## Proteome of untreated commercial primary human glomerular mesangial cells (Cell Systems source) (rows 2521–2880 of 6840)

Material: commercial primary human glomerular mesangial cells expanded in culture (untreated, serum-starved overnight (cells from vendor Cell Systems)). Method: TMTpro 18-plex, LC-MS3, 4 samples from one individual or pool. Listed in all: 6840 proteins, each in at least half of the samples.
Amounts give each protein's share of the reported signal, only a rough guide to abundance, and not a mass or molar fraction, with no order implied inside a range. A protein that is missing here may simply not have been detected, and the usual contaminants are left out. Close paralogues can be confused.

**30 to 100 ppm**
Alanyl-tRNA editing protein Aarsd1 (AARSD1)
Cytosolic acyl coenzyme A thioester hydrolase (ACOT7)
Lysosomal acid phosphatase (ACP2)
Long-chain-fatty-acid--CoA ligase 1 (ACSL1)
Fatty acid CoA ligase Acsl3 (ACSL3)
Actin-like protein 6A (ACTL6A)
Acylphosphatase-1 (ACYP1)
Disintegrin and metalloproteinase domain-containing protein 10 (ADAM10)
ADP-ribosylhydrolase ARH3 (ADPRS)
Acylglycerol kinase, mitochondrial (AGK)
A-kinase anchor protein 11 (AKAP11)
A-kinase anchor protein 8 (AKAP8)
Aldo-keto reductase family 1 member C1 (AKR1C1)
Aldehyde dehydrogenase X, mitochondrial (ALDH1B1)
RNA demethylase ALKBH5 (ALKBH5)
Serine/threonine-protein phosphatase 6 regulatory ankyrin repeat subunit A (ANKRD28)
Anillin (ANLN)
Methylthioribulose-1-phosphate dehydratase (APIP)
ADP-ribosylation factor 6 (ARF6)
Rho GTPase-activating protein 24 (ARHGAP24)
ADP-ribosylation factor-like protein 2 (ARL2)
Arpin (ARPIN)
Arylsulfatase B (ARSB)
Autophagy protein 5 (ATG5)
Phospholipid-transporting ATPase IG (ATP11C)
Calcium-transporting ATPase type 2C member 1 (ATP2C1)
V-type proton ATPase subunit D (ATP6V1D)
Transcription regulator protein BACH1 (BACH1)
B-cell receptor-associated protein 29 (BCAP29)
Dehydrogenase/reductase SDR family member 6 (BDH2)
Myc box-dependent-interacting protein 1 (BIN1)
Bone morphogenetic protein 1 (BMP1)
Ribosome biogenesis protein BMS1 homolog (BMS1)
Vesicle transport protein SEC20 (BNIP1)
Serine hydrolase BPHL (BPHL)
Bromodomain-containing protein 4 (BRD4)
Transcription factor BTF3 homolog 4 (BTF3L4)
Protein Njmu-R1 (C17orf75)
Complement C3 (C3)
Calcium-binding and coiled-coil domain-containing protein 1 (CALCOCO1)
Calcium homeostasis modulator protein 5 (CALHM5)
Caspase-4 (CASP4)
Caspase-6 (CASP6)
Coiled-coil domain-containing protein 102A (CCDC102A)
Coiled-coil domain-containing protein 90B, mitochondrial (CCDC90B)
Cell cycle progression protein 1 (CCPG1)
Complement decay-accelerating factor (CD55)
CD81 antigen (CD81)
Cell division cycle protein 23 homolog (CDC23)
Cdc42 effector protein 1 (CDC42EP1)
Cyclin-dependent kinase 1 (CDK1)
Cyclin-dependent kinase 5 (CDK5)
Threonylcarbamoyladenosine tRNA methylthiotransferase (CDKAL1)
Centrosomal protein of 170 kDa protein B (CEP170B)
Inactive glycosyltransferase 25 family member 3 (CERCAM)
Ceramide transfer protein (CERT1)
Craniofacial development protein 1 (CFDP1)
CGG triplet repeat-binding protein 1 (CGGBP1)
CDGSH iron-sulfur domain-containing protein 3, mitochondrial (CISD3)
CXADR-like membrane protein (CLMP)
UMP-CMP kinase (CMPK1)
CCR4-NOT transcription complex subunit 10 (CNOT10)
Cytochrome c oxidase assembly factor 3 homolog, mitochondrial (COA3)
Conserved oligomeric Golgi complex subunit 2 (COG2)
Collagen alpha-1(XIV) chain (COL14A1)
Collagen alpha-1(VII) chain (COL7A1)
COMM domain-containing protein 9 (COMMD9)
Coronin-7 (CORO7)
Oxygen-dependent coproporphyrinogen-III oxidase, mitochondrial (CPOX)
Cleavage and polyadenylation specificity factor subunit 2 (CPSF2)
Protein cereblon (CRBN)
Cyclic AMP-responsive element-binding protein 1 (CREB1)
CREB-binding protein (CREBBP)
C-terminal-binding protein 2 (CTBP2)
Cystathionine gamma-lyase (CTH)
Cathepsin Z (CTSZ)
CWF19-like protein 1 (CWF19L1)
Stromal cell-derived factor 1 (CXCL12)
Lanosterol 14-alpha demethylase (CYP51A1)
Deoxycytidine kinase (DCK)
DNA damage-binding protein 2 (DDB2)
ATP-dependent RNA helicase DDX19A (DDX19A)
DENN domain-containing protein 2B (DENND2B)
Dehydrogenase/reductase SDR family member 1 (DHRS1)
Pre-mRNA-splicing factor ATP-dependent RNA helicase PRP16 (DHX38)
DnaJ homolog subfamily B member 14 (DNAJB14)
DnaJ homolog subfamily B member 4 (DNAJB4)
DnaJ homolog subfamily C member 11 (DNAJC11)
Mitochondrial import inner membrane translocase subunit TIM14 (DNAJC19)
Deoxyribonuclease-2-alpha (DNASE2)
Dedicator of cytokinesis protein 6 (DOCK6)
Dr1-associated corepressor (DRAP1)
Cytoplasmic dynein 2 heavy chain 1 (DYNC2H1)
Transcription factor E2F4 (E2F4)
Egl nine homolog 1 (EGLN1)
EH domain-containing protein 3 (EHD3)
Translation initiation factor eIF2B subunit epsilon (EIF2B5)
Zinc phosphodiesterase ELAC protein 2 (ELAC2)
Epoxide hydrolase 1 (EPHX1)
General transcription and DNA repair factor IIH helicase subunit XPD (ERCC2)
General transcription and DNA repair factor IIH helicase/translocase subunit XPB (ERCC3)
Endoplasmic reticulum-Golgi intermediate compartment protein 3 (ERGIC3)
Nuclease EXOG, mitochondrial (EXOG)
Exosome complex component RRP42 (EXOSC7)
Fatty acid-binding protein, heart (FABP3)
Fatty acid desaturase 3 (FADS3)
Protein FAM98B (FAM98B)
Fatty acyl-CoA reductase 1 (FAR1)
NADPH:adrenodoxin oxidoreductase, mitochondrial (FDXR)
FH1/FH2 domain-containing protein 1 (FHOD1)
Leucine-rich repeat transmembrane protein FLRT2 (FLRT2)
Formin-2 (FMN2)
Formin-binding protein 1-like (FNBP1L)
Protein farnesyltransferase/geranylgeranyltransferase type-1 subunit alpha (FNTA)
Focadhesin (FOCAD)
Fucose-1-phosphate guanylyltransferase (FPGT)
FERM domain-containing protein 6 (FRMD6)
Protein furry homolog-like (FRYL)
Ferritin heavy chain (FTH1)
Alpha-(1,6)-fucosyltransferase (FUT8)
Polypeptide N-acetylgalactosaminyltransferase 5 (GALNT5)
Gem-associated protein 4 (GEMIN4)
Ribosome-releasing factor 2, mitochondrial (GFM2)
Glutathione hydrolase 7 (GGT7)
GMP reductase 2 (GMPR2)
Guanine nucleotide-binding protein subunit alpha-11 (GNA11)
Guanine nucleotide-binding protein G(q) subunit alpha (GNAQ)
Guanine nucleotide-binding protein G(I)/G(S)/G(O) subunit gamma-5 (GNG5)
Golgi membrane protein 1 (GOLM1)
Golgi reassembly-stacking protein 2 (GORASP2)
Glycerol-3-phosphate dehydrogenase 1-like protein (GPD1L)
Glutathione peroxidase 7 (GPX7)
Gremlin-1 (GREM1)
Glycogen synthase kinase-3 beta (GSK3B)
General transcription factor IIH subunit 1 (GTF2H1)
Histone H1.10 (H1-10)
Histone deacetylase 7 (HDAC7)
5'-deoxynucleotidase HDDC2 (HDDC2)
Probable E3 ubiquitin-protein ligase HERC1 (HERC1)
E3 ubiquitin-protein ligase HERC2 (HERC2)
3-hydroxyisobutyryl-CoA hydrolase, mitochondrial (HIBCH)
Adenosine 5'-monophosphoramidase HINT1 (HINT1)
Huntingtin-interacting protein 1-related protein (HIP1R)
Helicase-like transcription factor (HLTF)
Heterogeneous nuclear ribonucleoprotein H2 (HNRNPH2)
BLOC-2 complex member HPS3 (HPS3)
Intraflagellar transport protein 27 homolog (IFT27)
Immunoglobulin-binding protein 1 (IGBP1)
Inhibitor of nuclear factor kappa-B kinase subunit beta (IKBKB)
Interleukin-6 receptor subunit beta (IL6ST)
Alpha-internexin (INA)
Importin-4 (IPO4)
Probable E3 ubiquitin-protein ligase IRF2BPL (IRF2BPL)
Pre-mRNA-splicing factor ISY1 homolog (ISY1)
Kinesin-like protein KIF7 (KIF7)
Kin of IRRE-like protein 1 (KIRREL1)
Kinesin light chain 4 (KLC4)
Importin subunit alpha-5 (KPNA1)
Importin subunit alpha-1 (KPNA2)
Keratin, type I cytoskeletal 19 (KRT19)
Kynurenine--oxoglutarate transaminase 3 (KYAT3)
Serine beta-lactamase-like protein LACTB, mitochondrial (LACTB)
Ragulator complex protein LAMTOR2 (LAMTOR2)
Glutathione S-transferase LANCL1 (LANCL1)
Ribosomal biogenesis protein LAS1L (LAS1L)
Lysocardiolipin acyltransferase 1 (LCLAT1)
VIP36-like protein (LMAN2L)
DISP complex protein LRCH3 (LRCH3)
Leucine-rich repeat-containing protein 57 (LRRC57)
Leucine-rich repeat flightless-interacting protein 2 (LRRFIP2)
U6 snRNA-associated Sm-like protein LSm6 (LSM6)
Putative RNA-binding protein Luc7-like 2 (LUC7L2)
Latexin (LXN)
Lysosomal-trafficking regulator (LYST)
Cation-dependent mannose-6-phosphate receptor (M6PR)
Dolichyl-diphosphooligosaccharide--protein glycosyltransferase subunit MAGT1 (MAGT1)
Dual specificity mitogen-activated protein kinase kinase 7 (MAP2K7)
Mitogen-activated protein kinase kinase kinase 7 (MAP3K7)
MAP7 domain-containing protein 1 (MAP7D1)
Membrane-bound transcription factor site-1 protease (MBTPS1)
Methylcrotonoyl-CoA carboxylase subunit alpha, mitochondrial (MCCC1)
NADP-dependent malic enzyme, mitochondrial (ME3)
Mediator of RNA polymerase II transcription subunit 16 (MED16)
Methionine aminopeptidase 1 (METAP1)
Methylated-DNA--protein-cysteine methyltransferase (MGMT)
Microsomal glutathione S-transferase 1 (MGST1)
Melanoma inhibitory activity protein 2 (MIA2)
E3 ubiquitin-protein ligase MIB1 (MIB1)
E3 ubiquitin-protein ligase Midline-1 (MID1)
GATOR2 complex protein MIOS (MIOS)
Proliferation marker protein Ki-67 (MKI67)
MMS19 nucleotide excision repair protein homolog (MMS19)
Methylmalonyl-CoA mutase, mitochondrial (MMUT)
CDK-activating kinase assembly factor MAT1 (MNAT1)
MORC family CW-type zinc finger protein 3 (MORC3)
Large ribosomal subunit protein uL1m (MRPL1)
Large ribosomal subunit protein uL15m (MRPL15)
Large ribosomal subunit protein bL17m (MRPL17)
Large ribosomal subunit protein mL37 (MRPL37)
Small ribosomal subunit protein mS22 (MRPS22)
Mitochondrial carrier homolog 2 (MTCH2)
Phosphatidylinositol-3,5-bisphosphate 3-phosphatase MTMR2 (MTMR2)
Phosphatidylinositol-3,5-bisphosphate 3-phosphatase MTMR6 (MTMR6)
c-Myc-binding protein (MYCBP)
Neuron navigator 3 (NAV3)
BOS complex subunit NCLN (NCLN)
NADH dehydrogenase [ubiquinone] 1 alpha subcomplex subunit 2 (NDUFA2)
NADH dehydrogenase [ubiquinone] 1 alpha subcomplex assembly factor 4 (NDUFAF4)
NADH dehydrogenase [ubiquinone] 1 beta subcomplex subunit 11, mitochondrial (NDUFB11)
NADH dehydrogenase [ubiquinone] 1 beta subcomplex subunit 7 (NDUFB7)
Na(+)/H(+) exchange regulatory cofactor NHE-RF1 (NHERF1)
Na(+)/H(+) exchange regulatory cofactor NHE-RF2 (NHERF2)
Nicotinamide/nicotinic acid mononucleotide adenylyltransferase 1 (NMNAT1)
Glucocorticoid receptor (NR3C1)
Cytosolic 5'-nucleotidase 3A (NT5C3A)
Protein numb homolog (NUMB)
Nuclear pore glycoprotein p62 (NUP62)
Nucleoredoxin (NXN)
Opioid growth factor receptor (OGFR)
5-oxoprolinase (OPLAH)
Oxysterol-binding protein-related protein 1 (OSBPL1A)
Oxysterol-binding protein-related protein 5 (OSBPL5)
Ubiquitin thioesterase otulin (OTULIN)
Mitochondrial inner membrane protein OXA1L (OXA1L)
Protein kinase C and casein kinase substrate in neurons protein 3 (PACSIN3)
p21-activated protein kinase-interacting protein 1 (PAK1IP1)
Pannexin-1 (PANX1)
Propionyl-CoA carboxylase alpha chain, mitochondrial (PCCA)
Protocadherin-18 (PCDH18)
Phosducin-like protein 3 (PDCL3)
[Pyruvate dehydrogenase [acetyl-transferring]]-phosphatase 1, mitochondrial (PDP1)
Phosphorylase b kinase regulatory subunit beta (PHKB)
Phosphatidylinositol 4-kinase type 2-alpha (PI4K2A)
Phosphoinositide 3-kinase regulatory subunit 4 (PIK3R4)
Phosphatidylinositol 4-phosphate 5-kinase type-1 alpha (PIP5K1A)
Phosphatidylinositol 4-phosphate 5-kinase type-1 gamma (PIP5K1C)
Phosphatidylserine decarboxylase proenzyme, mitochondrial (PISD)
Urokinase-type plasminogen activator (PLAU)
5'-3' exonuclease PLD3 (PLD3)
Phospholipid phosphatase 3 (PLPP3)
Bifunctional polynucleotide phosphatase/kinase (PNKP)
Polymerase delta-interacting protein 3 (POLDIP3)
Liprin-alpha-1 (PPFIA1)
RING-type E3 ubiquitin-protein ligase PPIL2 (PPIL2)
Inositol hexakisphosphate and diphosphoinositol-pentakisphosphate kinase 2 (PPIP5K2)
Serine/threonine-protein phosphatase PP1-beta catalytic subunit (PPP1CB)
cAMP-dependent protein kinase catalytic subunit beta (PRKACB)
Phosphoribosyltransferase domain-containing protein 1 (PRTFDC1)
Proteasome activator complex subunit 3 (PSME3)
Proteasome assembly chaperone 1 (PSMG1)
Paraspeckle component 1 (PSPC1)
Protein-tyrosine kinase 2-beta (PTK2B)
Receptor-type tyrosine-protein phosphatase gamma (PTPRG)
Pumilio homolog 1 (PUM1)
Ras-related protein Rab-22A (RAB22A)
Ras-related protein Rab-4A (RAB4A)
Ras-related protein Rab-9A (RAB9A)
Rab9 effector protein with kelch motifs (RABEPK)
Rab5 GDP/GTP exchange factor (RABGEF1)
RNA-binding Raly-like protein (RALYL)
Retinoblastoma-binding protein 5 (RBBP5)
RNA binding protein fox-1 homolog 2 (RBFOX2)
RNA-binding protein 12B (RBM12B)
RNA-binding motif protein, X chromosome (RBMX)
Reticulocalbin-3 (RCN3)
REST corepressor 1 (RCOR1)
Replication factor C subunit 4 (RFC4)
Replication factor C subunit 5 (RFC5)
Mitochondrial Rho GTPase 2 (RHOT2)
Small ribosomal subunit protein uS11 (RPS14)
Small ribosomal subunit protein eS28 (RPS28)
Ras-related GTP-binding protein C (RRAGC)
Ras-related protein R-Ras (RRAS)
Serine--tRNA ligase, mitochondrial (SARS2)
Syntenin-1 (SDCBP)
Protein transport protein Sec24B (SEC24B)
Semaphorin-3C (SEMA3C)
Septin-10 (SEPTIN10)
Plasminogen activator inhibitor 1 (SERPINE1)
Histone-lysine N-methyltransferase SETD7 (SETD7)
Delta-sarcoglycan (SGCD)
Sphingosine-1-phosphate lyase 1 (SGPL1)
SH3 domain-containing protein 19 (SH3D19)
Serine hydroxymethyltransferase, cytosolic (SHMT1)
High affinity cationic amino acid transporter 1 (SLC7A1)
SWI/SNF-related matrix-associated actin-dependent regulator of chromatin subfamily A containing DEAD/H box 1 (SMARCAD1)
Survival of motor neuron-related-splicing factor 30 (SMNDC1)
U2 small nuclear ribonucleoprotein A' (SNRPA1)
Small nuclear ribonucleoprotein Sm D3 (SNRPD3)
NHP2-like protein 1 (SNU13)
Sorting nexin-18 (SNX18)
Sorting nexin-27 (SNX27)
Sorting nexin-3 (SNX3)
Sorting nexin-4 (SNX4)
Son of sevenless homolog 1 (SOS1)
SPRY domain-containing protein 4 (SPRYD4)
Steroid receptor RNA activator 1 (SRA1)
Serum response factor-binding protein 1 (SRFBP1)
Protein SSXT (SS18)
Protein phosphatase Slingshot homolog 3 (SSH3)
Cohesin subunit SA-1 (STAG1)
Double-stranded RNA-binding protein Staufen homolog 1 (STAU1)
Double-stranded RNA-binding protein Staufen homolog 2 (STAU2)
Striatin-4 (STRN4)
Inactive C-alpha-formylglycine-generating enzyme 2 (SUMF2)
Sushi, von Willebrand factor type A, EGF and pentraxin domain-containing protein 1 (SVEP1)
Synemin (SYNM)
E3 ubiquitin-protein ligase synoviolin (SYVN1)
Serine/threonine-protein kinase TAO2 (TAOK2)
Antigen peptide transporter 1 (TAP1)
Tapasin (TAPBP)
TBC1 domain family member 22A (TBC1D22A)
Tubulin-specific chaperone cofactor E-like protein (TBCEL)
TRPM8 channel-associated factor 1 (TCAF1)
Transcription elongation factor A protein-like 3 (TCEAL3)
Testis-expressed protein 264 (TEX264)
TGF-beta receptor type-2 (TGFBR2)
Probable tRNA(His) guanylyltransferase (THG1L)
tRNA (guanine(6)-N(2))-methyltransferase THUMP3 (THUMPD3)
Nucleolysin TIAR (TIAL1)
Mitochondrial import inner membrane translocase subunit Tim21 (TIMM21)
Transmembrane 9 superfamily member 3 (TM9SF3)
Transmembrane protein 209 (TMEM209)
Lamina-associated polypeptide 2, isoform alpha (TMPO)
TOM1-like protein 2 (TOM1L2)
TOX high mobility group box family member 4 (TOX4)
EKC/KEOPS complex subunit TP53RK (TP53RK)
Trophoblast glycoprotein (TPBG)
TNF receptor-associated factor 2 (TRAF2)
Trafficking protein particle complex subunit 9 (TRAPPC9)
Tuberin (TSC2)
Tubulin--tyrosine ligase-like protein 12 (TTLL12)
Tubulin beta-2A chain (TUBB2A)
Tubulin gamma-1 chain (TUBG1)
Gamma-tubulin complex component 3 (TUBGCP3)
Twinfilin-1 (TWF1)
Ubiquitin conjugation factor E4 A (UBE4A)
UBX domain-containing protein 4 (UBXN4)
Ubiquitin-fold modifier-conjugating enzyme 1 (UFC1)
Cytochrome b-c1 complex subunit 6, mitochondrial (UQCRH)
Vesicle transport protein USE1 (USE1)
U3 small nucleolar RNA-associated protein 15 homolog (UTP15)
U3 small nucleolar RNA-associated protein 6 homolog (UTP6)
Vesicle-associated membrane protein 3 (VAMP3)
Spermatogenesis-defective protein 39 homolog (VIPAS39)
Vacuolar protein-sorting-associated protein 36 (VPS36)
Vacuolar protein sorting-associated protein 41 homolog (VPS41)
Vacuolar protein sorting-associated protein 4A (VPS4A)
Vesicle transport through interaction with t-SNAREs homolog 1B (VTI1B)
Tryptophan--tRNA ligase, mitochondrial (WARS2)
Actin nucleation-promoting factor WASL (WASL)
tRNA (34-2'-O)-methyltransferase regulator WDR6 (WDR6)
WD repeat-containing protein 70 (WDR70)
ATP-dependent zinc metalloprotease YME1L1 (YME1L1)
3'-5' RNA helicase YTHDC2 (YTHDC2)
YTH domain-containing family protein 3 (YTHDF3)
Zinc finger CCCH domain-containing protein 11A (ZC3H11A)
Palmitoyltransferase ZDHHC5 (ZDHHC5)
Zinc finger protein 800 (ZNF800)
Centromere/kinetochore protein zw10 homolog (ZW10)